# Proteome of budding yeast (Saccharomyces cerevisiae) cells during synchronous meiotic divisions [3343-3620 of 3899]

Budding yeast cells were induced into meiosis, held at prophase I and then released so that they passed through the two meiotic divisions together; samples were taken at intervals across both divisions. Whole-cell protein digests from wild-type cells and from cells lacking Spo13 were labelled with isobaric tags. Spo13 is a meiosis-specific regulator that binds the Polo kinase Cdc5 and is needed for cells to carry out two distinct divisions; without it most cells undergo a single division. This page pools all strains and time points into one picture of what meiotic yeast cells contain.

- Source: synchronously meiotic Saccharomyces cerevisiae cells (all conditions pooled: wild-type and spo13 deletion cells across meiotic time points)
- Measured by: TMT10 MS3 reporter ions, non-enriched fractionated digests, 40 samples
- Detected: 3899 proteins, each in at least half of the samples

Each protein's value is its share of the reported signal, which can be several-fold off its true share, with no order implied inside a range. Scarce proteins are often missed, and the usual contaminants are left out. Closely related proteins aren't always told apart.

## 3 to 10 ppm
Symbol	Accession	Protein
ADR1	P07248	Regulatory protein ADR1
ADY4	Q05955	Accumulates dyads protein 4
AFI1	Q99222	ARF3-interacting protein 1
AGC1	Q12482	Mitochondrial aspartate-glutamate transporter AGC1
AIM4	P38305	Altered inheritance of mitochondria protein 4
ALG14	P38242	UDP-N-acetylglucosamine transferase subunit ALG14
ALG6	Q12001	Dolichyl pyrophosphate Man9GlcNAc2 alpha-1,3-glucosyltransferase
ALK2	P32789	Serine/threonine-protein kinase Haspin homolog ALK2
ANP1	P32629	Mannan polymerase II complex ANP1 subunit
APP1	P53933	Phosphatidate phosphatase APP1
ARG82	P07250	Inositol polyphosphate multikinase
ARO80	Q04052	Transcriptional activator ARO80
ASK1	P35734	DASH complex subunit ASK1
AST1	P35183	Protein AST1
ATE1	P16639	Arginyl-tRNA--protein transferase 1
ATG16	Q03818	Autophagy protein 16
AVT3	P36062	Vacuolar amino acid transporter 3
BCK1	Q01389	Serine/threonine-protein kinase BCK1/SLK1/SSP31
BEM3	P32873	GTPase-activating protein BEM3
BET1	P22804	Protein transport protein BET1
BIM1	P40013	Protein BIM1
BIR1	P47134	Chromosomal passenger complex protein BIR1
BNA2	P47125	Indoleamine 2,3-dioxygenase
BNI4	P53858	Protein BNI4
BOR1	P53838	Boron transporter 1
BUD14	P27637	Bud site selection protein 14
CAF120	P53836	CCR4-NOT transcriptional complex subunit CAF120
CDC15	P27636	Cell division control protein 15
CDC27	P38042	Anaphase-promoting complex subunit CDC27
CDD1	Q06549	Cytidine deaminase
CEF1	Q03654	Pre-mRNA-splicing factor CEF1
CFD1	P40558	Cytosolic Fe-S cluster assembly factor CFD1
CIA1	Q05583	Cytosolic iron-sulfur protein assembly protein 1
CNE1	P27825	Calnexin homolog
COG2	P53271	Conserved oligomeric Golgi complex subunit 2
COG5	P53951	Conserved oligomeric Golgi complex subunit 5
COG7	P53195	Conserved oligomeric Golgi complex subunit 7
COG8	Q04632	Conserved oligomeric Golgi complex subunit 8
CSF1	Q12150	Protein CSF1
CSI1	Q04368	Cop9 signalosome-interactor 1
CSN12	P47130	Cop9 signalosome complex subunit 12
CSN9	Q03981	COP9 signalosome complex subunit 9
CST26	P38226	2-acyl-1-lysophosphatidylinositol acyltransferase
CTF8	P38877	Chromosome transmission fidelity protein 8
CTK1	Q03957	CTD kinase subunit alpha
CUE3	P53137	RQC trigger complex subunit CUE3
DBF4	P32325	DDK kinase regulatory subunit DBF4
DBP6	P53734	ATP-dependent RNA helicase DBP6
DBP8	P38719	ATP-dependent RNA helicase DBP8
DCW1	P36091	Mannan endo-1,6-alpha-mannosidase DCW1
DIG1	Q03063	Down-regulator of invasive growth 1
DMA1	P38823	E3 ubiquitin-protein ligase DMA1
DNF1	P32660	Phospholipid-transporting ATPase DNF1
DOT6	P40059	Transcriptional regulatory protein DOT6
DPB2	P24482	DNA polymerase epsilon subunit B
DSC2	Q08232	DSC E3 ubiquitin ligase complex subunit 2
DUS4	Q06063	tRNA-dihydrouridine(20a/20b) synthase [NAD(P)+]
ENB1	Q08299	Siderophore iron transporter ENB1
ERP6	P53198	Protein ERP6
ERV2	Q12284	FAD-linked sulfhydryl oxidase ERV2
FAD1	P38913	Flavin adenine dinucleotide synthase
FAF1	P40546	Protein FAF1
FAL1	Q12099	ATP-dependent RNA helicase FAL1
FIG4	P42837	Polyphosphoinositide phosphatase
FMO1	P38866	Thiol-specific monooxygenase
FTR1	P40088	Plasma membrane iron permease
GAB1	P41733	GPI transamidase component GAB1
GAT4	P40569	Protein GAT4
GPB1	Q08886	Guanine nucleotide-binding protein subunit beta 1
GPI10	P30777	GPI mannosyltransferase 3
GPI8	P49018	GPI-anchor transamidase
GPN3	Q06543	GPN-loop GTPase 3
HEM25	Q07534	Mitochondrial glycine transporter
HIR1	P32479	Protein HIR1
HSU1	Q12198	Homocysteine/cysteine synthase
HUA1	P40325	Proline-rich protein HUA1
ICT1	Q12385	1-acylglycerol-3-phosphate O-acyltransferase ICT1
IES5	P40060	Ino eighty subunit 5
ILM1	P47155	Protein ILM1
IMP3	P32899	U3 small nucleolar ribonucleoprotein protein IMP3
INP51	P40559	Phosphatidylinositol 4,5-bisphosphate 5-phosphatase INP51
IRA2	P19158	Inhibitory regulator protein IRA2
IRS4	P36115	Increased rDNA silencing protein 4
ISA1	Q07821	Iron-sulfur assembly protein 1
ISY1	P21374	Pre-mRNA-splicing factor ISY1
JEN1	P36035	Carboxylic acid transporter protein homolog
JHD1	P40034	JmjC domain-containing histone demethylation protein 1
JNM1	P36224	Nuclear migration protein JNM1
KAR4	P25583	Karyogamy protein KAR4
KIN28	P06242	Serine/threonine-protein kinase KIN28
KIN4	Q01919	Serine/threonine-protein kinase KIN4
KRE28	Q04431	Outer kinetochore KNL1 complex subunit KRE28
KSP1	P38691	Serine/threonine-protein kinase KSP1
KTR6	P54070	Mannosyltransferase KTR6
LDB19	Q12502	Protein LDB19
LDB7	P38210	Chromatin structure-remodeling complex protein RSC14
LOT6	Q07923	NAD(P)H-dependent FMN reductase LOT6
LRP1	P38801	Exosome complex protein LRP1
LUC7	Q07508	Protein LUC7
MAD3	P47074	Spindle assembly checkpoint component MAD3
MBP1	P39678	Transcription factor MBP1
MCH1	Q07376	Probable transporter MCH1
MED2	Q12124	Mediator of RNA polymerase II transcription subunit 2
MED6	P38782	Mediator of RNA polymerase II transcription subunit 6
MGL2	Q03649	Monoacylglycerol lipase
MHT1	Q12525	Homocysteine S-methyltransferase 1
MIL1	P43564	Probable lipase MIL1
MIT1	P40002	Transcriptional regulator MIT1
MLC2	Q06580	Myosin light chain 2
MND2	P40577	Anaphase-promoting complex subunit MND2
MNL2	Q12205	Putative endoplasmic reticulum mannosidase MNL2
MSL5	Q12186	Branchpoint-bridging protein
MSS11	Q03825	Transcription activator MSS11
MVB12	P42939	Multivesicular body sorting factor 12
NCS2	P53923	Cytoplasmic tRNA 2-thiolation protein 2
NGR1	P32831	Negative growth regulatory protein NGR1
NKP1	Q12493	Inner kinetochore subunit NKP1
NMA2	P53204	Nicotinamide/nicotinic acid mononucleotide adenylyltransferase 2
NMD4	Q12129	Nonsense-mediated decay protein 4
NOC4	Q06512	Nucleolar complex protein 4
NOP15	P53927	Ribosome biogenesis protein 15
NPR3	P38742	Nitrogen permease regulator 3
NSE3	Q05541	Non-structural maintenance of chromosome element 3
NTC20	P38302	Pre-mRNA-splicing factor NTC20
NTR2	P36118	Pre-mRNA-splicing factor NTR2
NUT2	Q06213	Mediator of RNA polymerase II transcription subunit 10
OPI1	P21957	Transcriptional repressor OPI1
PAN2	P53010	PAN2-PAN3 deadenylation complex catalytic subunit PAN2
PCL7	P40186	PHO85 cyclin-7
PDR5	P33302	Pleiotropic ABC efflux transporter of multiple drugs
PEP7	P32609	Vacuolar segregation protein PEP7
PEX32	P38292	Peroxisomal membrane protein PEX32
PEX5	P35056	Peroxisomal targeting signal receptor
PGA1	P53896	GPI mannosyltransferase 2 subunit PGA1
PHO84	P25297	Inorganic phosphate transporter PHO84
PIG2	P40187	GSY2-interacting protein PIG2
PKH3	Q03306	Serine/threonine-protein kinase PKH3
PLB2	Q03674	Lysophospholipase 2
POL2	P21951	DNA polymerase epsilon catalytic subunit A
POL3	P15436	DNA polymerase delta catalytic subunit
POL32	P47110	DNA polymerase delta subunit 3
PRI2	P20457	DNA primase large subunit
PRK1	P40494	Actin-regulating kinase PRK1
PRP39	P39682	Pre-mRNA-processing factor 39
PRP40	P33203	Pre-mRNA-processing protein PRP40
PRP46	Q12417	Pre-mRNA-splicing factor PRP46
PRP6	P19735	Pre-mRNA-splicing factor 6
PSO2	P30620	DNA cross-link repair protein PSO2/SNM1
PUT3	P25502	Proline utilization trans-activator
RAD14	P28519	DNA repair protein RAD14
RAD33	Q04231	DNA repair protein RAD33
RAX1	Q08760	Bud site selection protein RAX1
RCR1	P38212	Protein RCR1
RGT1	P32862	Glucose transport transcription regulator RGT1
RIB1	P38066	GTP cyclohydrolase-2
RIM13	Q03792	Calpain-like protease 1
RIO1	Q12196	Serine/threonine-protein kinase RIO1
RIT1	P23796	tRNA A64-2'-O-ribosylphosphate transferase
RKM3	P38222	Ribosomal lysine N-methyltransferase 3
RKR1	Q04781	E3 ubiquitin-protein ligase listerin
ROM2	P51862	RHO1 GDP-GTP exchange protein 2
ROT1	Q03691	Protein ROT1
RPF1	P38805	Ribosome production factor 1
RPL22B	P56628	Large ribosomal subunit protein eL22B
RRP3	P38712	ATP-dependent rRNA helicase RRP3
RRP40	Q08285	Exosome complex component RRP40
RRP7	P25368	Ribosomal RNA-processing protein 7
RRT14	P40470	Regulator of rDNA transcription protein 14
RRT6	P53117	Regulator of rDNA transcription protein 6
RSN1	Q03516	Uncharacterized protein RSN1
RSR1	P13856	Ras-related protein RSR1
RTC4	P53850	Restriction of telomere capping protein 4
SAD1	P43589	Pre-mRNA-splicing factor SAD1
SCT1	P32784	Glycerol-3-phosphate O-acyltransferase 1
SDS3	P40505	Transcriptional regulatory protein SDS3
SGS1	P35187	ATP-dependent helicase SGS1
SIR2	P06700	NAD-dependent histone deacetylase SIR2
SIR3	P06701	Regulatory protein SIR3
SKG3	Q06315	Protein SKG3
SMA2	Q04658	Spore membrane assembly protein 2
SMX3	P54999	Small nuclear ribonucleoprotein F
SNP1	Q00916	U1 small nuclear ribonucleoprotein 70 kDa homolog
SPC25	P40014	Kinetochore protein SPC25
SPO12	P17123	Sporulation-specific protein 12
SPO77	Q06134	Sporulation-specific protein 77
SPP381	P38282	Pre-mRNA-splicing factor SPP381
SPR2	Q12282	Sorulation-regulated protein 2
SPT14	P32363	Phosphatidylinositol N-acetylglucosaminyltransferase GPI3 subunit
SRP40	P32583	Suppressor protein SRP40
SSN3	P39073	Meiotic mRNA stability protein kinase SSN3
STB2	P46679	Protein STB2
STF2	P16965	ATPase-stabilizing factor 15 kDa protein
SUS1	Q6WNK7	SAGA complex subunit SUS1
SWD1	P39706	COMPASS component SWD1
SYC1	Q08553	Protein SYC1
SYF1	Q04048	Pre-mRNA-splicing factor SYF1
TAE1	P38340	Alpha N-terminal protein methyltransferase 1
TAF11	Q04226	Transcription initiation factor TFIID subunit 11
TAF13	P11747	Transcription initiation factor TFIID subunit 13
TAM41	P53230	Phosphatidate cytidylyltransferase, mitochondrial
TEX1	P53851	Protein TEX1
TFB2	Q02939	General transcription and DNA repair factor IIH subunit TFB2
TFB4	Q12004	General transcription and DNA repair factor IIH subunit TFB4
THI80	P35202	Thiamine pyrophosphokinase
TMN2	Q04562	Transmembrane 9 superfamily member 2
TOF1	P53840	Topoisomerase 1-associated factor 1
TOS1	P38288	Probable circularly permuted 1,3-beta-glucanase TOS1
TRM13	Q12383	tRNA:m(4)X modification enzyme TRM13
TRS23	Q03784	Trafficking protein particle complex subunit 23
TRS33	Q99394	Trafficking protein particle complex subunit 33
TSC11	P40061	Target of rapamycin complex 2 subunit TSC11
TVP23	P38962	Golgi apparatus membrane protein TVP23
UGX2	P32772	Protein UGX2
ULP2	P40537	Ubiquitin-like-specific protease 2
UME6	P39001	Transcriptional regulatory protein UME6
URB2	P47108	Nucleolar pre-ribosomal-associated protein 2
VBA4	Q04602	Vacuolar basic amino acid transporter 4
VHS3	Q08438	Phosphopantothenoylcysteine decarboxylase subunit VHS3
VIK1	Q12045	Spindle pole body-associated protein VIK1
VMS1	Q04311	tRNA endonuclease VMS1
VPS41	P38959	Vacuolar protein sorting-associated protein 41
VPS62	P53285	Vacuolar protein sorting-associated protein 62
VPS9	P54787	Vacuolar protein sorting-associated protein 9
WHI5	Q12416	G1-specific transcriptional repressor WHI5
XRS2	P33301	DNA repair protein XRS2
YAF9	P53930	Protein AF-9 homolog
YAP3	P38749	AP-1-like transcription factor YAP3
YBR138C	P38277	Uncharacterized protein YBR138C
YCG1	Q06680	Condensin complex subunit 3
YCR023C	P25351	Major facilitator superfamily domain-containing protein YCR023C
YDL057W	Q07379	Putative uncharacterized protein YDL057W
YDR109C	Q04585	D-ribulokinase YDR109C
YDR132C	Q03900	Uncharacterized protein YDR132C
YDR381C-A	Q3E6R5	Uncharacterized mitochondrial outer membrane protein YDR381C-A
YER121W	P40076	Uncharacterized protein YER121W
YGL140C	P53120	Uncharacterized membrane protein YGL140C
YGL251C_1	YGL251C_1	Meiosis specific DNA helicase
YGR026W	P53217	Uncharacterized membrane protein YGR026W
YGR161W-C	Q3E744	Uncharacterized protein YGR161W-C
YGR201C	P42936	Putative elongation factor 1 gamma homolog
YHL018W	P38744	Putative pterin-4-alpha-carbinolamine dehydratase
YIF1	P53845	Protein transport protein YIF1
YIL077C	P40508	PUP1 protein homolog
YJL070C	P40361	Inactive deaminase YJL070C
YKR015C	P36111	Uncharacterized protein YKR015C
YLR281C	Q05863	Uncharacterized peptide chain release factor-like protein YLR281C, mitochondrial
YML082W	Q04533	Putative cystathionine gamma-synthase YML082W
YML096W	Q04489	Asparagine synthetase domain-containing protein YML096W
YMR1	P47147	Phosphoinositide 3-phosphatase
YMR124W	P39523	Uncharacterized protein YMR124W
YMR262W	P38430	Uncharacterized deoxyribonuclease YMR262W
YMR295C	Q03559	Uncharacterized protein YMR295C
YNL092W	P53934	Carnosine N-methyltransferase
YNL193W	P53870	Uncharacterized protein YNL193W
YOR012W	Q12351	Uncharacterized protein YOR012W
YOR283W	Q12040	Broad-specificity phosphatase YOR283W
YPL229W	Q99395	Uncharacterized protein YPL229W
YPL277C	Q08989	Uncharacterized protein YPL277C
YPQ1	Q12010	Vacuolar lysine transporter YPQ1
YPT10	P38146	GTP-binding protein YPT10
YTA6	P40328	Probable 26S proteasome subunit YTA6
ZRT3	P34240	Zinc-regulated transporter 3

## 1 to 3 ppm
Gene name	Protein id	Protein name
ATG38	Q05789	PtdIns3K complex I subunit atg38
BIO4	P53630	Dethiobiotin synthetase
HUL4	P40985	Probable E3 ubiquitin-protein ligase HUL4
KTD1	P39548	Protein-toxin resistance protein KTD1
LRE1	P25579	Laminarase-resistance protein LRE1
MNR2	P35724	Manganese resistance protein MNR2
OCA1	P50946	Putative tyrosine-protein phosphatase OCA1
PAP2	P53632	Poly(A) RNA polymerase protein 2
RIM20	Q12033	pH-response regulator protein palA/RIM20
SLG1	P54867	Protein SLG1
SOK2	P53438	Protein SOK2
SPP382	Q06411	Pre-mRNA-splicing factor SPP382
SRB6	P32570	Mediator of RNA polymerase II transcription subunit 22
SUM1	P46676	Suppressor of mar1-1 protein
SYG1	P40528	Protein SYG1
YKU70	P32807	ATP-dependent DNA helicase II subunit 1